== DHC1B Cytoplasmic dynein 2 heavy chain 1 in Chlamydomonas reinhardtii ==

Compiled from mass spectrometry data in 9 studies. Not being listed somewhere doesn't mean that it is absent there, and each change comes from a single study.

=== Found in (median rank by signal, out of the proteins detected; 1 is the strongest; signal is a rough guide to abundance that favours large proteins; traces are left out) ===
cultured cells; rank 820 of 2900 (6 studies, 600 to 4100)

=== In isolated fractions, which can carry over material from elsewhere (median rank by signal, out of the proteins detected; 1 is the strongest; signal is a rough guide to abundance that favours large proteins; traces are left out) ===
flagella, membrane and matrix; rank 5 of 560 (1 study)
cultured cells, cilia; rank 60 of 820 (1 study)
cultured cells, membranes; rank 500 of 1800 (1 study)

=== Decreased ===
Chlamydomonas reinhardtii cells grown photoautotrophically in TP medium (strains CC-124, CC-125 and CC-4375 IFT46::YFP) | high light for 24 h vs normal light | 3-fold (n=12)